# Putative_PNPOx domain-containing protein (SAOUHSC_02665) in Staphylococcus aureus

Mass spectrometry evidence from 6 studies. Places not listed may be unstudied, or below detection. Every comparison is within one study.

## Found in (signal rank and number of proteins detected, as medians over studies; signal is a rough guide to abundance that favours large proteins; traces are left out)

- cultured cells — no. 490 of 1500 (5 studies, 260 to 970)

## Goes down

- monensin-resistant mutant 1 vs susceptible parent strain, in Staphylococcus aureus USA300 JE2 strains grown in Mueller-Hinton broth: 1.4-fold (n=2)
- monensin-resistant mutant 2 vs susceptible parent strain, in Staphylococcus aureus USA300 JE2 strains grown in Mueller-Hinton broth: 4.4-fold (n=2)
- monensin-resistant mutant 3 vs susceptible parent strain, in Staphylococcus aureus USA300 JE2 strains grown in Mueller-Hinton broth: 1.4-fold (n=2)
- monensin-resistant mutant 4 vs susceptible parent strain, in Staphylococcus aureus USA300 JE2 strains grown in Mueller-Hinton broth: 4.9-fold (n=2)
- 3.13 µM I16 vs DMSO, stationary phase, in Staphylococcus aureus NCTC 8325 cultures in stationary growth phase: 1.5-fold (n=3)

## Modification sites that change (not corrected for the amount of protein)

- T134 phosphorylation (Q2FVN7): acidic pH 5.5 vs pH 7.4, wild type, in Staphylococcus aureus NCTC 8325 cells: 2.4-fold lower (n=4)